Rattus norvegicus Uridine-cytidine kinase 2 (Uck2)

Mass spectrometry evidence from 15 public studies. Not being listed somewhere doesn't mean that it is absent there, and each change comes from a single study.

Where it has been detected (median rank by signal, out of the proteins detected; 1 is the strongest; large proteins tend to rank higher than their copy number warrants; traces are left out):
- RCS cells | no. 980 of 3400 (1 study)
- PC12 cells | no. 1200 of 3600 (3 studies, 910 to 2300)
- INS-1 cells | no. 1800 of 5000 (1 study)
- heart primordium | no. 2300 of 7200 (1 study)
- cardiomyocytes | no. 2300 of 4700 (2 studies, 1800 to 2800)
- INS-1E cells | no. 3600 of 10000 (1 study)
- cultured neuronal cells | no. 2900 of 6300 (1 study)
- primitive heart tube | no. 3100 of 7100 (1 study)
- bone marrow mesenchymal stromal cells | no. 3200 of 7300 (1 study)
- R28 cells | no. 2600 of 4200 (1 study)
- NR8383 cells | no. 3800 of 6000 (1 study)
- kidney | no. 4400 of 7600 (2 studies, 4000 to 4900)

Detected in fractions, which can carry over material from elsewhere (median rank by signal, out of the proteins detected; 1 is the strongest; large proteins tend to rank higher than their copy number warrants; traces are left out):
- INS-1E cells, cytoplasm | no. 1500 of 6800 (1 study)

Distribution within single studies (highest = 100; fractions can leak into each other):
- fractions of INS-1E cells: cytoplasm 100, whole 28, nucleus 3, membranes 2

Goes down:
- ATG5 knockout vs wild type, in rat PC12 cells (total cell lysate): 1.8x (n=3)
- Torin1 vs untreated, wild type, in rat RCS chondrosarcoma cells: 2.4x (n=4)
- Torin1 vs untreated, Fam134a knockout, in rat RCS chondrosarcoma cells: 3.2x (n=4)
- Torin1 vs untreated, Fam134a/b/c triple knockout, in rat RCS chondrosarcoma cells: 2.4x (n=4)
- Torin1 vs untreated, Tex264 knockout, in rat RCS chondrosarcoma cells: 2.1x (n=4)

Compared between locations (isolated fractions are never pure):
- cytoplasm vs total lysate, in Rattus norvegicus INS-1E cells: 2.7x higher (n=3)
- membrane fraction vs total lysate, in Rattus norvegicus INS-1E cells: 16x lower (n=3)
- nucleus vs total lysate, in Rattus norvegicus INS-1E cells: 11x lower (n=3)